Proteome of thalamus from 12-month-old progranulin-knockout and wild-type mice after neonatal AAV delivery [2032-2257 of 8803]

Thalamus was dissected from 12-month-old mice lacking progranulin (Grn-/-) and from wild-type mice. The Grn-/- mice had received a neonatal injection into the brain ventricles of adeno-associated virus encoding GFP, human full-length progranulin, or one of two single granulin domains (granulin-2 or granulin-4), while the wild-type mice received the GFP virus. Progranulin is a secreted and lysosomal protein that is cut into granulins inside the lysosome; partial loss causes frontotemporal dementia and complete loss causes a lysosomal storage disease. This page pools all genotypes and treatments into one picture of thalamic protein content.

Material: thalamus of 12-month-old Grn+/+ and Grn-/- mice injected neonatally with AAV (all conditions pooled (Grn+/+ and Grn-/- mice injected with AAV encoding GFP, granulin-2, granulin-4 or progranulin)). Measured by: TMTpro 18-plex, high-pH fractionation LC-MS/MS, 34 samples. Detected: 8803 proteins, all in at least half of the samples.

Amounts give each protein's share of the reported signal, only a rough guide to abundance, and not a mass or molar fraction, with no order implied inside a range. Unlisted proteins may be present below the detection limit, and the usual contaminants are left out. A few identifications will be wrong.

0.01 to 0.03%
Aacs – Acetoacetyl-CoA synthetase
Abcf1 – ATP-binding cassette sub-family F member 1
Acaa1a – 3-ketoacyl-CoA thiolase A, peroxisomal
Acbd3 – Golgi resident protein GCP60
Actr3b – Actin-related protein 3B
Adcy1 – Adenylate cyclase type 1
Adcy8 – Adenylate cyclase type 8
Adrm1 – Proteasomal ubiquitin receptor ADRM1
Adsl – Adenylosuccinate lyase
Agap3 – Arf-GAP with GTPase, ANK repeat and PH domain-containing protein 3
Agfg1 – Arf-GAP domain and FG repeat-containing protein 1
Aimp1 – Aminoacyl tRNA synthase complex-interacting multifunctional protein 1
Ak4 – Adenylate kinase 4, mitochondrial
Ak5 – Adenylate kinase isoenzyme 5
Akap7 – A-kinase anchor protein 7 isoform gamma
Aldh3b1 – Aldehyde dehydrogenase family 3 member B1
Anxa2 – Annexin A2
Apool – MICOS complex subunit Mic27
Aqp4 – Aquaporin-4
Arf5 – ADP-ribosylation factor 5
Arfgap2 – ADP-ribosylation factor GTPase-activating protein 2
Armc6 – Armadillo repeat-containing protein 6
Arsa – Arylsulfatase A
As3mt – Arsenite methyltransferase
Aspscr1 – Tether containing UBX domain for GLUT4
Atg7 – Ubiquitin-like modifier-activating enzyme ATG7
Atp5j2 – ATP synthase, H+-transporting, mitochondrial F0 complex, subunit F2
Atp5mg – ATP synthase F(0) complex subunit g, mitochondrial
Bcam – Basal cell adhesion molecule
Bub3 – Mitotic checkpoint protein BUB3
C2cd5 – C2 domain-containing protein 5
Cacna1e – Voltage-dependent R-type calcium channel subunit alpha
Cald1 – Caldesmon 1
Camkk1 – Calcium/calmodulin-dependent protein kinase kinase 1
Capn1 – Uncharacterized protein
Cast – Calpastatin
Ccdc6 – Coiled-coil domain-containing protein 6
Cdc42ep4 – Cdc42 effector protein 4
Cdk14 – Cyclin-dependent kinase 14
Cfap418 – Cilia- and flagella-associated protein 418
Chmp1b2 – Charged multivesicular body protein 1B2
Chp1 – Calcineurin B homologous protein 1
Clcn6 – H(+)/Cl(-) exchange transporter 6
Clpb – Mitochondrial disaggregase
Coa7 – Cytochrome c oxidase assembly factor 7
Coasy – Bifunctional coenzyme A synthase
Comt – Catechol O-methyltransferase
Cp – Ceruloplasmin
Cpeb3 – Cytoplasmic polyadenylation element-binding protein 3
Cpne1 – Copine-1
Cryzl1 – Quinone oxidoreductase-like protein 1
Dagla – Diacylglycerol lipase-alpha
Ddhd1 – Phospholipase DDHD1
Ddost – Dolichyl-diphosphooligosaccharide--protein glycosyltransferase 48 kDa subunit
Ddx42 – ATP-dependent RNA helicase DDX42
Dgke – Diacylglycerol kinase epsilon
Dgkq – Diacylglycerol kinase theta
Dglucy – D-glutamate cyclase, mitochondrial
Dhrs4 – Uncharacterized protein
Diaph2 – MDia3 isoform
Dmd – Dystrophin
Dnaja3 – DnaJ homolog subfamily A member 3, mitochondrial
Dnaja4 – DnaJ homolog subfamily A member 4
Dynlrb1 – Dynein light chain roadblock
Efr3a – Protein EFR3 homolog A
Ehd4 – EH-domain containing 4
Eif3f – Eukaryotic translation initiation factor 3 subunit F
Eif3h – Eukaryotic translation initiation factor 3 subunit H
Eif3i – Eukaryotic translation initiation factor 3 subunit I
Eif4a1 – Eukaryotic initiation factor 4A-I
Eif4a3 – Eukaryotic initiation factor 4A-III
Elmo2 – Engulfment and cell motility protein 2
Elp2 – Elongator complex protein 2
Enoph1 – Enolase-phosphatase E1
Epha4 – Ephrin type-A receptor 4
Erp44 – Endoplasmic reticulum resident protein 44
Esyt1 – Extended synaptotagmin-1
Faf2 – FAS-associated factor 2
Fam98b – Protein FAM98B
Fmn2 – Formin-2
Fn3krp – Ketosamine-3-kinase
Fnbp1l – Formin-binding protein 1-like
Gba2 – Non-lysosomal glucosylceramidase
Get3 – ATPase GET3
Gga3 – ADP-ribosylation factor-binding protein GGA3
Gna11 – Guanine nucleotide-binding protein subunit alpha-11
Hdgfl2 – Hepatoma-derived growth factor-related protein 2
Hdgfl3 – Hepatoma-derived growth factor-related protein 3
Heph – Hephaestin
Herc4 – Probable E3 ubiquitin-protein ligase HERC4
Hmgcs1 – Hydroxymethylglutaryl-CoA synthase, cytoplasmic
Hmgn5 – High mobility group nucleosome-binding domain-containing protein 5
Hnrnpul1 – Heterogeneous nuclear ribonucleoprotein U-like protein 1
Inf2 – Inverted formin-2
Itpa – Inosine triphosphate pyrophosphatase
Katnal1 – Katanin p60 ATPase-containing subunit A-like 1
Katnb1 – Katanin p80 WD40 repeat-containing subunit B1
Kcna1 – Potassium voltage-gated channel subfamily A member 1
Kctd12 – BTB/POZ domain-containing protein KCTD12
Kyat3 – Kynurenine--oxoglutarate transaminase 3
Lama2 – Laminin subunit alpha-2
Lars2 – Leucyl-tRNA synthetase, mitochondrial
Lgi2 – Leucine-rich repeat LGI family member 2
Lnpep – Leucyl-cystinyl aminopeptidase
Lrrc40 – Leucine-rich repeat-containing protein 40
Magohb – Protein mago nashi homolog 2
Man2c1 – Alpha-mann_mid domain-containing protein
Mecr – Enoyl-[acyl-carrier-protein] reductase, mitochondrial
Mesd – LRP chaperone MESD
Mlc1 – MKIAA0027 protein
Mpdz – Mpdz protein
Mtap – S-methyl-5'-thioadenosine phosphorylase
Mtss2 – Protein MTSS 2
Mug1 – Murinoglobulin-1
Naa35 – N-alpha-acetyltransferase 35, NatC auxiliary subunit
Nap1l1 – Nucleosome assembly protein 1-like 1
Ndufb11 – NADH dehydrogenase [ubiquinone] 1 beta subcomplex subunit 11, mitochondrial
Nid2 – Uncharacterized protein
Nif3l1 – NIF3-like protein 1
Nploc4 – Uncharacterized protein
Nsmf – NMDA receptor synaptonuclear signaling and neuronal migration factor
Nt5c – 5'(3')-deoxyribonucleotidase, cytosolic type
Ntrk2 – BDNF/NT-3 growth factors receptor
Nudt3 – Diphosphoinositol polyphosphate phosphohydrolase 1
Pacs2 – Phosphofurin acidic cluster sorting protein 2
Pafah1b3 – Platelet-activating factor acetylhydrolase IB subunit alpha1
Pak2 – Serine/threonine-protein kinase PAK 2
Pak5 – Serine/threonine-protein kinase PAK 5
Pcdh10 – MKIAA1400 protein
Pdcd10 – Programmed cell death protein 10
Pfkfb2 – 6-phosphofructo-2-kinase/fructose-2,6-bisphosphatase 2
Pgam5 – Serine/threonine-protein phosphatase PGAM5, mitochondrial
Pgls – 6-phosphogluconolactonase
Pgm2 – Phosphopentomutase
Phpt1 – 14 kDa phosphohistidine phosphatase
Pick1 – Protein interacting with C kinase 1
Pin1 – Peptidyl-prolyl cis-trans isomerase
Pip4k2c – Phosphatidylinositol 5-phosphate 4-kinase type-2 gamma
Plin3 – Perilipin-3
Pls1 – Plastin-1
Ppm1f – Protein phosphatase 1F
Ppm1g – Protein phosphatase 1G
Ppp1r13b – Apoptosis-stimulating of p53 protein 1
Ppp6c – Serine/threonine-protein phosphatase 6 catalytic subunit
Ppp6r2 – Serine/threonine-protein phosphatase 6 regulatory subunit 2
Ppt1 – Palmitoyl-protein thioesterase
Prkaa1 – Non-specific serine/threonine protein kinase
Prkacb – cAMP-dependent protein kinase catalytic subunit beta
Prpf6 – Pre-mRNA-processing factor 6
Prpsap1 – Phosphoribosyl pyrophosphate synthase-associated protein 1
Psma2 – Proteasome subunit alpha type-2
Psmb2 – Proteasome subunit beta type-2
Psmd7 – 26S proteasome non-ATPase regulatory subunit 7
Pten – Mitochondrial PTENalpha
Ptma – Prothymosin alpha
Rab6b – Ras-related protein Rab-6B
Raly – RNA-binding protein Raly
Ranbp1 – Ran-specific GTPase-activating protein
Rasa1 – RAS p21 protein activator 1
Rasal2 – RAS protein activator-like 2
Reep2 – Receptor expression-enhancing protein 2
Rhob – Rho-related GTP-binding protein RhoB
Rnf123 – E3 ubiquitin-protein ligase RNF123
Rnf14 – E3 ubiquitin-protein ligase RNF14
Rpl15 – Large ribosomal subunit protein eL15
Rpl18 – Ribosomal protein L18
Rpl18a – Large ribosomal subunit protein eL20
Rpl19 – Large ribosomal subunit protein eL19
Rpl21 – Large ribosomal subunit protein eL21
Rpl26 – Large ribosomal subunit protein uL24
Rpl27 – Large ribosomal subunit protein eL27
Rpl34 – Large ribosomal subunit protein eL34
Rps12 – 40S ribosomal protein S12
Rps28 – 40S ribosomal protein S28
Rraga – Ras-related GTP-binding protein A
Rragc – Ras-related GTP-binding protein C
Sarm1 – Sarm1 protein
Sema4d – Semaphorin-4D
Serpina3k – Serine protease inhibitor A3K
Sf1 – CCHC-type domain-containing protein
Shc3 – SHC-transforming protein 3
Sipa1l1 – Signal-induced proliferation-associated 1-like protein 1
Slc25a20 – Solute carrier family 25 (Mitochondrial carnitine/acylcarnitine translocase), member 20
Slc25a46 – Mitochondrial outer membrane protein SLC25A46
Slc39a10 – Zinc transporter ZIP10
Slc9a1 – Sodium/hydrogen exchanger
Smap1 – Stromal membrane-associated protein 1
Smap2 – Stromal membrane-associated protein 2
Spart – Spartin
Srsf2 – RRM domain-containing protein
Stat1 – Signal transducer and activator of transcription
Stoml2 – Stomatin-like protein 2, mitochondrial
Strn3 – Striatin-3
Stub1 – E3 ubiquitin-protein ligase CHIP
Stx7 – Syntaxin-7
Sult4a1 – Sulfotransferase 4A1
Syt6 – Synaptotagmin-6
Tbc1d9b – TBC1 domain family member 9B
Tbcc – Tubulin-specific chaperone C
Tcea1 – Uncharacterized protein
Tcerg1 – Transcription elongation regulator 1
Tex2 – Testis-expressed protein 2
Them4 – Acyl-coenzyme A thioesterase THEM4
Thsd7a – Thrombospondin type-1 domain-containing protein 7A
Timm9 – Mitochondrial import inner membrane translocase subunit Tim9
Tm9sf2 – Transmembrane 9 superfamily member
Tomm34 – Mitochondrial import receptor subunit TOM34
Tpm4 – Tropomyosin alpha-4 chain
Trappc10 – Trafficking protein particle complex subunit 10
Trappc12 – Trafficking protein particle complex subunit 12
Trappc3 – Trafficking protein particle complex subunit 3
Tsfm – Elongation factor Ts, mitochondrial
Tsg101 – Tumor susceptibility gene 101 protein
Tspan2 – Tetraspanin
Ttyh1 – Protein tweety homolog 1
Txndc5 – Thioredoxin domain-containing protein 5
U2af2 – Splicing factor U2AF 65 kDa subunit
Ube2l3 – Ubiquitin-conjugating enzyme E2 L3
Ubr1 – E3 ubiquitin-protein ligase UBR1
Usp4 – Ubiquitin carboxyl-terminal hydrolase 4
Usp8 – Ubiquitin carboxyl-terminal hydrolase 8
Vps26a – Vacuolar protein sorting-associated protein 26A
Vps39 – CNH domain-containing protein
Wdr11 – WD repeat-containing protein 11
Zdhhc5 – Palmitoyltransferase ZDHHC5
Zfp638 – Zinc finger protein 638